Hemolysin (BT_4370), Bacteroides thetaiotaomicron

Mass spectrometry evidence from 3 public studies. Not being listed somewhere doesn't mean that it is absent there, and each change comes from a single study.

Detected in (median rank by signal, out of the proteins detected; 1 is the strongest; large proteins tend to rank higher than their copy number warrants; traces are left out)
• cultured cells	rank 920 of 2100 (2 studies, 870 to 980)
• cultured cells (Bacteroides thetaiotaomicron with Agathobacter rectalis)	rank 1200 of 2000 (1 study)

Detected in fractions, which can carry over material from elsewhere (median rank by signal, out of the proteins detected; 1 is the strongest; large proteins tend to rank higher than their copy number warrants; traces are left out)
• cultured cells, membranes	rank 540 of 3200 (1 study)